# Tetratricopeptide repeat and ankyrin repeat containing 1 (TRANK1) in Sus scrofa [F1RRD4]

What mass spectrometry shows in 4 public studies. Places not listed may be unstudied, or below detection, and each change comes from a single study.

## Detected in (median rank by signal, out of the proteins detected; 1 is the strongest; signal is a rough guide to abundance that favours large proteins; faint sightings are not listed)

jejunum | no. 1000 of 3500 (1 study)
proximal colon | no. 1300 of 3500 (1 study)
stomach fundus | no. 1200 of 2400 (1 study)
liver | no. 2000 of 5600 (1 study)
stomach pylorus | no. 1600 of 3000 (1 study)
duodenum | no. 1800 of 3500 (1 study)
heart left ventricle | no. 2400 of 3500 (1 study)
pancreatic ductal organoids | no. 4900 of 8300 (1 study)

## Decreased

hyperbaric oxygen ventilation vs normobaric control ventilation, in left ventricle heart tissue of piglets: 6.7× (n=6)